GLYMA_15G262100 – Phosphoglycerate kinase in Glycine max [A0A368UH36]

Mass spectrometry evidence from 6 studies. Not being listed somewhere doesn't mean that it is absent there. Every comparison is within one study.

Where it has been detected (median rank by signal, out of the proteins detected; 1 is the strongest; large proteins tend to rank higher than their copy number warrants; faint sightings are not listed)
  leaf: rank 76 of 1800 (3 studies, 54 to 140)
  leaf (Glycine max with Tetranychus urticae): rank 59 of 840 (1 study)
  root: rank 330 of 5500 (1 study)
  radicle: rank 800 of 3100 (1 study)

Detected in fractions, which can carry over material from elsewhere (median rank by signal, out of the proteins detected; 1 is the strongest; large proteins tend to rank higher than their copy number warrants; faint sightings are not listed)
  seed, protein isolate: rank 61 of 220 (1 study)

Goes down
  Tetranychus urticae infestation (21 days) vs not infested, in leaves of soybean plants (Glycine max): 2.8× (n=3)